Palmitoyl-protein hydrolase (BV898_12267) in Hypsibius exemplaris

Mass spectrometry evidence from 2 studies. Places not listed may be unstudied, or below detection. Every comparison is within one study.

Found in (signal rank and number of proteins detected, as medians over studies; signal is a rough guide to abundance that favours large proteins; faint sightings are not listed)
* whole body; rank 900 of 2000 (1 study)
* whole organism; rank 1900 of 2700 (1 study)

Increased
* 500 Gy gamma irradiation with 18 h recovery vs untreated, in whole adult Hypsibius exemplaris tardigrades: 2.3x (n=3)